Dmel\CG18477, LP15124p in Drosophila melanogaster [Q7KT73]

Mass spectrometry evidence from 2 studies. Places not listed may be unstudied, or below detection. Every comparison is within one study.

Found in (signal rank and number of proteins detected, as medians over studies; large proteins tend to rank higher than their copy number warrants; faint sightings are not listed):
  larva; no. 2900 of 5000 (1 study)
  prepupa; no. 4700 of 6900 (1 study)

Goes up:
  POLγ exonuclease-deficient mtDNA mutator vs tamas wild-type control, in whole third instar Drosophila melanogaster larvae: 1.9-fold (n=4)